# NPNT Nephronectin, Bos taurus [A0A3Q1MK20]

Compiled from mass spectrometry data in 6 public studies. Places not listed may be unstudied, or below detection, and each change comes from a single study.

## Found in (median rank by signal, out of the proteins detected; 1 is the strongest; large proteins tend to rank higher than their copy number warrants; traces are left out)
- oocytes; rank 200 of 840 (1 study)
- anterior pituitary; rank 1300 of 3800 (1 study)
- sperm; rank 850 of 1600 (2 studies, 790 to 900)
- arcuate nucleus; rank 1500 of 4300 (1 study)
- blastocyst; rank 1500 of 2300 (1 study)

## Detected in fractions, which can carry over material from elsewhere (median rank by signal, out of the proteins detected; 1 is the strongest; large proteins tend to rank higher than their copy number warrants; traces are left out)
- seminal plasma, extracellular vesicles; rank 500 of 1800 (1 study)